Title: Uncharacterized protein (A0A287Q728) in Hordeum vulgare

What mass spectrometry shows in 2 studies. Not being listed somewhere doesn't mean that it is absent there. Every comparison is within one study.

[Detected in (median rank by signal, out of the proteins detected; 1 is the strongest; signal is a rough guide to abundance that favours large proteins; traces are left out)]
  root tip | no. 14 of 3900 (1 study)
  root | no. 10 of 1900 (1 study)
  shoot | no. 19 of 1800 (1 study)

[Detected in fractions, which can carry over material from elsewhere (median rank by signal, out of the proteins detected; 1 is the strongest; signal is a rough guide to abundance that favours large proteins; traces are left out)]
  root tip, chromosome-depleted fraction | no. 25 of 4200 (1 study)
  root tip, chromosomes | no. 110 of 3400 (1 study)